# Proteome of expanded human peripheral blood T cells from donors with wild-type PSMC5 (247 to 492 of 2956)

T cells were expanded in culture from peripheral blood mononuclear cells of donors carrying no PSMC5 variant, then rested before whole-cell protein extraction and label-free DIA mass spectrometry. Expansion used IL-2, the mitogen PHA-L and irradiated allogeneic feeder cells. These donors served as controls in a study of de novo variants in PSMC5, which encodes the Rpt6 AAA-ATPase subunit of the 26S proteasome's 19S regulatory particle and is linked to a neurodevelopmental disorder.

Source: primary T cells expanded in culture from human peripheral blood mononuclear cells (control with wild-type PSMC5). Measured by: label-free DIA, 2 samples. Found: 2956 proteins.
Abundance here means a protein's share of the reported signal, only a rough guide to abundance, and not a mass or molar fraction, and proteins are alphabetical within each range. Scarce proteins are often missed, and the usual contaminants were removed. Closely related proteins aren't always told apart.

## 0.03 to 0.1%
• ACADVL, Very long-chain specific acyl-CoA dehydrogenase, mitochondrial
• ACO2, Aconitate hydratase, mitochondrial
• ACOT7, Cytosolic acyl coenzyme A thioester hydrolase
• ACP1, Low molecular weight phosphotyrosine protein phosphatase
• ACTR1A, Alpha-centractin
• ADH5, Alcohol dehydrogenase class-3
• AHCY, Adenosylhomocysteinase
• AIP, AH receptor-interacting protein
• AK2, Adenylate kinase 2, mitochondrial
• AKR1A1, Aldo-keto reductase family 1 member A1
• ALDH9A1, 4-trimethylaminobutyraldehyde dehydrogenase
• ANP32A, Acidic leucine-rich nuclear phosphoprotein 32 family member A
• ANXA4, Annexin A4
• APEH, Acylamino-acid-releasing enzyme
• ARF6, ADP-ribosylation factor 6
• ARHGAP1, Rho GTPase-activating protein 1
• ARPC5L, Actin-related protein 2/3 complex subunit 5-like protein
• ATIC, Bifunctional purine biosynthesis protein ATIC
• ATP5PF, ATP synthase peripheral stalk subunit F6, mitochondrial
• ATP6V1A, V-type proton ATPase catalytic subunit A
• BANF1, Barrier-to-autointegration factor
• BAX, Apoptosis regulator BAX
• BIN2, Bridging integrator 2
• BLVRA, Biliverdin reductase A
• C1QBP, Complement component 1 Q subcomponent-binding protein, mitochondrial
• CACYBP, Calcyclin-binding protein
• CAPN1, Calpain-1 catalytic subunit
• CBFB, Core-binding factor subunit beta
• CBR1, Carbonyl reductase [NADPH] 1
• CCAR2, Cell cycle and apoptosis regulator protein 2
• CCT3, T-complex protein 1 subunit gamma
• CCT6A, T-complex protein 1 subunit zeta
• CD44, CD44 antigen
• CD74, HLA class II histocompatibility antigen gamma chain
• CELF2, CUGBP Elav-like family member 2
• CLTA, Clathrin light chain A
• COPZ1, Coatomer subunit zeta-1
• CORO7, Coronin-7
• COX4I1, Cytochrome c oxidase subunit 4 isoform 1, mitochondrial
• COX5B, Cytochrome c oxidase subunit 5B, mitochondrial
• COX6B1, Cytochrome c oxidase subunit 6B1
• CPOX, Oxygen-dependent coproporphyrinogen-III oxidase, mitochondrial
• CSTB, Cystatin-B
• CTSB, Cathepsin B
• CUTA, Protein CutA
• CYRIB, CYFIP-related Rac1 interactor B
• DAZAP1, DAZ-associated protein 1
• DBI, Acyl-CoA-binding protein
• DCK, Deoxycytidine kinase
• DCTN2, Dynactin subunit 2
• DDB1, DNA damage-binding protein 1
• DDOST, Dolichyl-diphosphooligosaccharide--protein glycosyltransferase 48 kDa subunit
• DDX17, Probable ATP-dependent RNA helicase DDX17
• DDX39B, Spliceosome RNA helicase DDX39B
• DECR1, 2,4-dienoyl-CoA reductase [(3E)-enoyl-CoA-producing], mitochondrial
• DHX9, ATP-dependent RNA helicase A
• DPP3, Dipeptidyl peptidase 3
• EFHD2, EF-hand domain-containing protein D2
• EFTUD2, 116 kDa U5 small nuclear ribonucleoprotein component
• EIF3A, Eukaryotic translation initiation factor 3 subunit A
• EIF3B, Eukaryotic translation initiation factor 3 subunit B
• EIF3F, Eukaryotic translation initiation factor 3 subunit F
• EIF3I, Eukaryotic translation initiation factor 3 subunit I
• EIF3K, Eukaryotic translation initiation factor 3 subunit K
• EIF4A3, Eukaryotic initiation factor 4A-III
• EIF5A, Eukaryotic translation initiation factor 5A-1
• ELAVL1, ELAV-like protein 1
• ENO2, Gamma-enolase
• ERH, Enhancer of rudimentary homolog
• ERP44, Endoplasmic reticulum resident protein 44
• ESD, S-formylglutathione hydrolase
• ETFA, Electron transfer flavoprotein subunit alpha, mitochondrial
• ETFB, Electron transfer flavoprotein subunit beta
• ETHE1, Persulfide dioxygenase ETHE1, mitochondrial
• EWSR1, RNA-binding protein EWS
• FABP5, Fatty acid-binding protein 5
• FASN, Fatty acid synthase
• FBL, rRNA 2'-O-methyltransferase fibrillarin
• FDPS, Farnesyl pyrophosphate synthase
• FERMT3, Fermitin family homolog 3
• FKBP4, Peptidyl-prolyl cis-trans isomerase FKBP4
• FUS, RNA-binding protein FUS
• GALM, Galactose mutarotase
• GARS1, Glycine--tRNA ligase
• GART, Trifunctional purine biosynthetic protein adenosine-3
• GFUS, GDP-L-fucose synthase
• GLO1, Lactoylglutathione lyase
• GLRX, Glutaredoxin-1
• GLUD1, Glutamate dehydrogenase 1, mitochondrial
• GNAI2, Guanine nucleotide-binding protein G(i) subunit alpha-2
• GNB2, Guanine nucleotide-binding protein G(I)/G(S)/G(T) subunit beta-2
• GOT2, Aspartate aminotransferase, mitochondrial
• GPSM3, G-protein-signaling modulator 3
• GRB2, Growth factor receptor-bound protein 2
• GSR, Glutathione reductase, mitochondrial
• GSTO1, Glutathione S-transferase omega-1
• HDGF, Hepatoma-derived growth factor
• HEBP2, Heme-binding protein 2
• HK1, Hexokinase-1
• HLA-DPA1, HLA class II histocompatibility antigen, DP alpha 1 chain
• HMGB2, High mobility group protein B2
• HNRNPA3, Heterogeneous nuclear ribonucleoprotein A3
• HNRNPD, Heterogeneous nuclear ribonucleoprotein D0
• HNRNPH3, Heterogeneous nuclear ribonucleoprotein H3
• HPRT1, Hypoxanthine-guanine phosphoribosyltransferase
• HSD17B10, 3-hydroxyacyl-CoA dehydrogenase type-2
• HSPA4, Heat shock 70 kDa protein 4
• HSPH1, Heat shock protein 105 kDa
• HYOU1, Hypoxia up-regulated protein 1
• IDH2, Isocitrate dehydrogenase [NADP], mitochondrial
• IL16, Pro-interleukin-16
• ITGAL, Integrin alpha-L
• JPT1, Jupiter microtubule associated homolog 1
• KHDRBS1, KH domain-containing, RNA-binding, signal transduction-associated protein 1
• LAP3, Cytosol aminopeptidase
• LASP1, LIM and SH3 domain protein 1
• LCP2, Lymphocyte cytosolic protein 2
• LMNB2, Lamin-B2
• LRRFIP1, Leucine-rich repeat flightless-interacting protein 1
• LYPLA2, Acyl-protein thioesterase 2
• MAPRE1, Microtubule-associated protein RP/EB family member 1
• MATR3, Matrin-3
• MCM6, DNA replication licensing factor MCM6
• MCM7, DNA replication licensing factor MCM7
• MTHFD1, C-1-tetrahydrofolate synthase, cytoplasmic
• MTPN, Myotrophin
• MYDGF, Myeloid-derived growth factor
• NANS, N-acetylneuraminate-9-phosphate synthase
• NAPA, Alpha-soluble NSF attachment protein
• NASP, Nuclear autoantigenic sperm protein
• NDUFA4, Cytochrome c oxidase subunit NDUFA4
• NDUFS3, NADH dehydrogenase [ubiquinone] iron-sulfur protein 3, mitochondrial
• NIBAN1, Protein Niban 1
• NME1, Nucleoside diphosphate kinase A
• NME2, Nucleoside diphosphate kinase B
• NONO, Non-POU domain-containing octamer-binding protein
• NUDT21, Cleavage and polyadenylation specificity factor subunit 5
• NUDT5, ADP-sugar pyrophosphatase
• NUTF2, Nuclear transport factor 2
• OSTF1, Osteoclast-stimulating factor 1
• OTUB1, Ubiquitin thioesterase OTUB1
• PA2G4, Proliferation-associated protein 2G4
• PAICS, Bifunctional phosphoribosylaminoimidazole carboxylase/phosphoribosylaminoimidazole succinocarboxamide synthetase
• PAK2, Serine/threonine-protein kinase PAK 2
• PARK7, Parkinson disease protein 7
• PCMT1, Protein-L-isoaspartate(D-aspartate) O-methyltransferase
• PDCD6IP, Programmed cell death 6-interacting protein
• PDIA4, Protein disulfide-isomerase A4
• PEBP1, Phosphatidylethanolamine-binding protein 1
• PFKL, ATP-dependent 6-phosphofructokinase, liver type
• PGD, 6-phosphogluconate dehydrogenase, decarboxylating
• PHB2, Prohibitin-2
• PLEC, Plectin
• PPP6C, Serine/threonine-protein phosphatase 6 catalytic subunit
• PPT1, Palmitoyl-protein thioesterase 1
• PRMT1, Protein arginine N-methyltransferase 1
• PRPF19, Pre-mRNA-processing factor 19
• PSMA3, Proteasome subunit alpha type-3
• PSMB10, Proteasome subunit beta type-10
• PSMB4, Proteasome subunit beta type-4
• PSMB8, Proteasome subunit beta type-8
• PSMD1, 26S proteasome non-ATPase regulatory subunit 1
• PSMD11, 26S proteasome non-ATPase regulatory subunit 11
• PSMD13, 26S proteasome non-ATPase regulatory subunit 13
• PSMD2, 26S proteasome non-ATPase regulatory subunit 2
• PTPRCAP, Protein tyrosine phosphatase receptor type C-associated protein
• PYCARD, Apoptosis-associated speck-like protein containing a CARD
• RAB7A, Ras-related protein Rab-7a
• RAD23B, UV excision repair protein RAD23 homolog B
• RBM14, RNA-binding protein 14
• RBM8A, RNA-binding protein 8A
• RBMX, RNA-binding motif protein, X chromosome
• RHOA, Transforming protein RhoA
• RNPS1, RNA-binding protein with serine-rich domain 1
• RPA1, Replication protein A 70 kDa DNA-binding subunit
• RPL10, Large ribosomal subunit protein uL16
• RPL15, Large ribosomal subunit protein eL15
• RPL22, Large ribosomal subunit protein eL22
• RPL36, Large ribosomal subunit protein eL36
• RPL4, Large ribosomal subunit protein uL4
• RPL5, Large ribosomal subunit protein uL18
• RPL9, Large ribosomal subunit protein uL6
• RPN1, Dolichyl-diphosphooligosaccharide--protein glycosyltransferase subunit 1
• RPS10, Small ribosomal subunit protein eS10
• RPS12, Small ribosomal subunit protein eS12
• RPS14, Small ribosomal subunit protein uS11
• RPS15A, Small ribosomal subunit protein uS8
• RPS16, Small ribosomal subunit protein uS9
• RPS19, Small ribosomal subunit protein eS19
• RPS25, Small ribosomal subunit protein eS25
• RPS3A, Small ribosomal subunit protein eS1
• RPS5, Small ribosomal subunit protein uS7
• RPS8, Small ribosomal subunit protein eS8
• RUVBL1, RuvB-like 1
• RUVBL2, RuvB-like 2
• SDHA, Succinate dehydrogenase [ubiquinone] flavoprotein subunit, mitochondrial
• SEPTIN1, Septin-1
• SEPTIN2, Septin-2
• SEPTIN6, Septin-6
• SERPINB1, Leukocyte elastase inhibitor
• SET, Protein SET
• SF3A3, Splicing factor 3A subunit 3
• SF3B3, Splicing factor 3B subunit 3
• SFXN1, Sideroflexin-1
• SH3BGRL, Adapter SH3BGRL
• SKP1, S-phase kinase-associated protein 1
• SND1, Staphylococcal nuclease domain-containing protein 1
• SNRPD2, Small nuclear ribonucleoprotein Sm D2
• SNRPD3, Small nuclear ribonucleoprotein Sm D3
• SNU13, NHP2-like protein 1
• SOD2, Superoxide dismutase [Mn], mitochondrial
• SPTBN1, Spectrin beta chain, non-erythrocytic 1
• SQOR, Sulfide:quinone oxidoreductase, mitochondrial
• SRI, Sorcin
• SRP14, Signal recognition particle 14 kDa protein
• SSBP1, Single-stranded DNA-binding protein, mitochondrial
• SSRP1, FACT complex subunit SSRP1
• STK4, Serine/threonine-protein kinase 4
• TAPBP, Tapasin
• TBCA, Tubulin-specific chaperone A
• TBCB, Tubulin-folding cofactor B
• THRAP3, Thyroid hormone receptor-associated protein 3
• TLN1, Talin-1
• TMOD3, Tropomodulin-3
• TPP1, Tripeptidyl-peptidase 1
• TPP2, Tripeptidyl-peptidase 2
• TUBA1C, Tubulin alpha-1C chain
• TUFM, Elongation factor Tu, mitochondrial
• TXNDC17, Thioredoxin domain-containing protein 17
• TXNRD1, Thioredoxin reductase 1, cytoplasmic
• U2AF2, Splicing factor U2AF 65 kDa subunit
• UBE2L3, Ubiquitin-conjugating enzyme E2 L3
• UBE2V1, Ubiquitin-conjugating enzyme E2 variant 1
• UGP2, UTP--glucose-1-phosphate uridylyltransferase
• UQCRC1, Cytochrome b-c1 complex subunit 1, mitochondrial
• USP14, Ubiquitin carboxyl-terminal hydrolase 14
• USP5, Ubiquitin carboxyl-terminal hydrolase 5
• VASP, Vasodilator-stimulated phosphoprotein
• VDAC2, Non-selective voltage-gated ion channel VDAC2
• VDAC3, Non-selective voltage-gated ion channel VDAC3
• VPS35, Vacuolar protein sorting-associated protein 35
• WAS, Actin nucleation-promoting factor WAS
• XRCC6, X-ray repair cross-complementing protein 6
• YARS1, Tyrosine--tRNA ligase, cytoplasmic
• ZAP70, Tyrosine-protein kinase ZAP-70
• ZYX, Zyxin